== FAHD1, Oxaloacetate tautomerase FAHD1, mitochondrial, Bos taurus [Q2HJ98] ==

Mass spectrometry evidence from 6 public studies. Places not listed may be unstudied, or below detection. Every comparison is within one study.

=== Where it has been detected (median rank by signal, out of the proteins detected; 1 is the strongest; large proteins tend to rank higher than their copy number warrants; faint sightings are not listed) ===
liver: rank 280 of 720 (1 study)
rumen wall: rank 290 of 560 (1 study)
kidney: rank 950 of 5200 (1 study)
submandibular gland: rank 1800 of 3100 (1 study)
testis: rank 2700 of 4400 (1 study)

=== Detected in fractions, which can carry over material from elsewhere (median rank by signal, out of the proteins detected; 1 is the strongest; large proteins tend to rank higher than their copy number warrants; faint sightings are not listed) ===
heart, mitochondria: rank 410 of 3500 (1 study)

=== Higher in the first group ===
conventional differentiation medium vs undifferentiated myoblasts in myoblast medium [primary bovine myoblast lines derived from skeletal muscle and expanded in culture]: 1.5× (n=2)